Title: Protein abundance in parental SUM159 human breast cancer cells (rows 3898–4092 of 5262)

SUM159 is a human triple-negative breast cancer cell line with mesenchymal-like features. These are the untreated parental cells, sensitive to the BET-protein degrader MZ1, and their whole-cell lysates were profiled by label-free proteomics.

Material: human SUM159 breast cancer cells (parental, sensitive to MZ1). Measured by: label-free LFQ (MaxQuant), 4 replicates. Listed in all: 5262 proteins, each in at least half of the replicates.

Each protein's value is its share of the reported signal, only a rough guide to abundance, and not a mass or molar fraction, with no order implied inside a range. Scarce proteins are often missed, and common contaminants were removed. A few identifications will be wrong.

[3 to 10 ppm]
Gene	Protein
AAMDC	Mth938 domain-containing protein
ACOT1	Acyl-coenzyme A thioesterase 1
ACTC1/ACTG2/ACTA2	Actin, alpha cardiac muscle 1
ADAM9	Disintegrin and metalloproteinase domain-containing protein 9
AKAP17A	A-kinase anchor protein 17A
AKAP8L	A-kinase anchor protein 8-like
ANAPC4	Anaphase-promoting complex subunit 4
ARFGEF1	Brefeldin A-inhibited guanine nucleotide-exchange protein 1
ATE1	Arginyl-tRNA--protein transferase 1
ATG16L1	Autophagy-related protein 16-1
ATG2A	Autophagy-related protein 2 homolog A
ATG2B	Autophagy-related protein 2 homolog B
BABAM1	BRISC and BRCA1-A complex member 1
BCL2L1	Bcl-2-like protein 1
BCR	Breakpoint cluster region protein
BDH1	D-beta-hydroxybutyrate dehydrogenase, mitochondrial
C19orf47	Uncharacterized protein C19orf47
C1GALT1	Glycoprotein-N-acetylgalactosamine 3-beta-galactosyltransferase 1
CAPN7	Calpain-7
CC2D1B	Coiled-coil and C2 domain-containing protein 1B
CCDC137	Coiled-coil domain-containing protein 137
CCDC51	Mitochondrial potassium channel
CCNT1	Cyclin-T1
CCPG1	Cell cycle progression protein 1
CCZ1/CCZ1B	Vacuolar fusion protein CCZ1 homolog
CDC26	Anaphase-promoting complex subunit CDC26
CDK12	Cyclin-dependent kinase 12
CDK13	Cyclin-dependent kinase 13
CDK6	Cyclin-dependent kinase 6
CEMIP2	Cell surface hyaluronidase CEMIP2
CENPB	Major centromere autoantigen B
CENPF	Centromere protein F
CEP43	Centrosomal protein 43
CHMP6	Charged multivesicular body protein 6
CHPF	Chondroitin sulfate synthase 2
COG8	Conserved oligomeric Golgi complex subunit 8
COMMD6	COMM domain-containing protein 6
COMMD7	COMM domain-containing protein 7
CPS1	Carbamoyl-phosphate synthase [ammonia], mitochondrial
CWC22	Pre-mRNA-splicing factor CWC22 homolog
CXADR	Coxsackievirus and adenovirus receptor
DCTN6	Dynactin subunit 6
DGLUCY	D-glutamate cyclase, mitochondrial
DIAPH2	Protein diaphanous homolog 2
DNAJC5	DnaJ homolog subfamily C member 5
DOCK11	Dedicator of cytokinesis protein 11
DYRK1A	Dual specificity tyrosine-phosphorylation-regulated kinase 1A
ELMO2	Engulfment and cell motility protein 2
ELMOD2	ELMO domain-containing protein 2
ELOVL5	Very long chain fatty acid elongase 5
EPN2	Epsin-2
FAM20B	Glycosaminoglycan xylosylkinase
FAM241A	Uncharacterized protein FAM241A
FMNL1	Formin-like protein 1
GABARAPL2	Gamma-aminobutyric acid receptor-associated protein-like 2
GBP4	Guanylate-binding protein 4
GGPS1	Geranylgeranyl pyrophosphate synthase
GRB10	Growth factor receptor-bound protein 10
GSTT2B/GSTT2	Glutathione S-transferase theta-2B
GTF2E1	General transcription factor IIE subunit 1
GTF2H1	General transcription factor IIH subunit 1
GTF3C2	General transcription factor 3C polypeptide 2
HACD3	Very-long-chain (3R)-3-hydroxyacyl-CoA dehydratase 3
HARS2	Histidine--tRNA ligase, mitochondrial
HERC2	E3 ubiquitin-protein ligase HERC2
HRAS	GTPase HRas
IKBKB	Inhibitor of nuclear factor kappa-B kinase subunit beta
IRAK1	Interleukin-1 receptor-associated kinase 1
ITGB4	Integrin beta-4
ITPR1	Inositol 1,4,5-trisphosphate-gated calcium channel ITPR1
KCTD12	BTB/POZ domain-containing protein KCTD12
KCTD14	BTB/POZ domain-containing protein KCTD14
KEAP1	Kelch-like ECH-associated protein 1
KIAA1671	Uncharacterized protein KIAA1671
KIF22	Kinesin-like protein KIF22
KIFC1	Kinesin-like protein KIFC1
LENG8	Leukocyte receptor cluster member 8
LIPA	Lysosomal acid lipase/cholesteryl ester hydrolase
LLPH	Protein LLP homolog
LONP2	Lon protease homolog 2, peroxisomal
LPCAT1	Lysophosphatidylcholine acyltransferase 1
LPGAT1	Acyl-CoA:lysophosphatidylglycerol acyltransferase 1
LUC7L	Putative RNA-binding protein Luc7-like 1
MAEA	E3 ubiquitin-protein transferase MAEA
MAP4K4	Mitogen-activated protein kinase kinase kinase kinase 4
MBNL2	Muscleblind-like protein 2
MED24	Mediator of RNA polymerase II transcription subunit 24
MET	Hepatocyte growth factor receptor
MICAL3	[F-actin]-monooxygenase MICAL3
MMP1	Interstitial collagenase
MORF4L1	Mortality factor 4-like protein 1
MRPL10	Large ribosomal subunit protein uL10m
MRPL34	Large ribosomal subunit protein bL34m
MRPL40	Large ribosomal subunit protein mL40
MTFP1	Mitochondrial fission process protein 1
MTM1	Myotubularin
MTMR9	Myotubularin-related protein 9
MYL12B/MYL9	Myosin regulatory light chain 12B
MZT2B/MZT2A	Mitotic-spindle organizing protein 2B
NAA16	N-alpha-acetyltransferase 16, NatA auxiliary subunit
NARS2	Asparaginyl-tRNA synthetase
NCAPD3	Condensin-2 complex subunit D3
NDE1/NDEL1	Nuclear distribution protein nudE homolog 1
NDUFAF7	Protein arginine methyltransferase NDUFAF7, mitochondrial
NDUFB6	NADH dehydrogenase [ubiquinone] 1 beta subcomplex subunit 6
NECAP1	Adaptin ear-binding coat-associated protein 1
NHP2	H/ACA ribonucleoprotein complex subunit 2
NKAP	NF-kappa-B-activating protein
NME3	Nucleoside diphosphate kinase 3
NOL7	U3 small nucleolar RNA-associated protein NOL7
NPM3	Nucleoplasmin-3
NQO2	Ribosyldihydronicotinamide dehydrogenase [quinone]
NXT2	NTF2-related export protein 2
PCLAF	PCNA-associated factor
PDZD11	PDZ domain-containing protein 11
PGK2	Phosphoglycerate kinase 2
PHF2	Lysine-specific demethylase PHF2
PIGK	GPI-anchor transamidase
PLGRKT	Plasminogen receptor (KT)
POGLUT1	Protein O-glucosyltransferase 1
PPP2R5A	Serine/threonine-protein phosphatase 2A 56 kDa regulatory subunit alpha isoform
PPP2R5C	Serine/threonine-protein phosphatase 2A 56 kDa regulatory subunit gamma isoform
PRPF38B	Pre-mRNA-splicing factor 38B
PTBP2	Polypyrimidine tract-binding protein 2
PTPN14	Tyrosine-protein phosphatase non-receptor type 14
PTPRE	Receptor-type tyrosine-protein phosphatase epsilon
QTRT1	Queuine tRNA-ribosyltransferase catalytic subunit 1
RAB11FIP5	Rab11 family-interacting protein 5
RAB22A	Ras-related protein Rab-22A
RBBP9	Serine hydrolase RBBP9
REEP3	Receptor expression-enhancing protein 3
REXO4	RNA exonuclease 4
RFT1	Man(5)GlcNAc(2)-PP-dolichol translocation protein RFT1
RFX1	MHC class II regulatory factor RFX1
RGS10	Regulator of G-protein signaling 10
RICTOR	Rapamycin-insensitive companion of mTOR
ROMO1	Reactive oxygen species modulator 1
RPAP1	RNA polymerase II-associated protein 1
RPUSD2	Pseudouridylate synthase RPUSD2
RRAGA/RRAGB	Ras-related GTP-binding protein A
RRAS2	Ras-related protein R-Ras2
SCAF1	Splicing factor, arginine/serine-rich 19
SCFD2	Sec1 family domain-containing protein 2
SEC11C	Signal peptidase complex catalytic subunit SEC11C
SLC12A9	Solute carrier family 12 member 9
SLC39A6	Zinc transporter ZIP6
SLFN11	Schlafen family member 11
SMC6	Structural maintenance of chromosomes protein 6
SMG7	Nonsense-mediated mRNA decay factor SMG7
SOWAHC	Ankyrin repeat domain-containing protein SOWAHC
SP1	Transcription factor Sp1
SPRYD7	SPRY domain-containing protein 7
SRBD1	S1 RNA-binding domain-containing protein 1
SRFBP1	Serum response factor-binding protein 1
SRGAP1	SLIT-ROBO Rho GTPase-activating protein 1
STK10	Serine/threonine-protein kinase 10
STK11IP	Serine/threonine-protein kinase 11-interacting protein
STRIP1	Striatin-interacting protein 1
STX18	Syntaxin-18
STX8	Syntaxin-8
SUZ12	Polycomb protein SUZ12
TAF9/TAF9B	Transcription initiation factor TFIID subunit 9
TAOK2	Serine/threonine-protein kinase TAO2
TBC1D23	TBC1 domain family member 23
TFDP1	Transcription factor Dp-1
TGFB1I1	Transforming growth factor beta-1-induced transcript 1 protein
TGFB2	Transforming growth factor beta-2 proprotein
TIMM29	Mitochondrial import inner membrane translocase subunit Tim29
TM9SF2	Transmembrane 9 superfamily member 2
TMEM132A	Transmembrane protein 132A
TMEM209	Transmembrane protein 209
TMEM237	Transmembrane protein 237
TNFAIP8	Tumor necrosis factor alpha-induced protein 8
TNFRSF12A	Tumor necrosis factor receptor superfamily member 12A
TRAFD1	TRAF-type zinc finger domain-containing protein 1
TRAPPC1	Trafficking protein particle complex subunit 1
TSEN34	tRNA-splicing endonuclease subunit Sen34
TTC19	Tetratricopeptide repeat protein 19, mitochondrial
TUBGCP3	Gamma-tubulin complex component 3
UBAC1	Ubiquitin-associated domain-containing protein 1
UBE2G1	Ubiquitin-conjugating enzyme E2 G1
UBR7	Putative E3 ubiquitin-protein ligase UBR7
ULBP2	UL16-binding protein 2
UPF3B	Regulator of nonsense transcripts 3B
URM1	Ubiquitin-related modifier 1
VAT1L	Synaptic vesicle membrane protein VAT-1 homolog-like
VTI1B	Vesicle transport through interaction with t-SNAREs homolog 1B
WDR13	WD repeat-containing protein 13
WDR33	pre-mRNA 3' end processing protein WDR33
WDR54	WD repeat-containing protein 54
YIPF3	Protein YIPF3
ZC3H7A	Zinc finger CCCH domain-containing protein 7A
ZDHHC3	Palmitoyltransferase ZDHHC3
ZNF593	Zinc finger protein 593
ZNRF2	E3 ubiquitin-protein ligase ZNRF2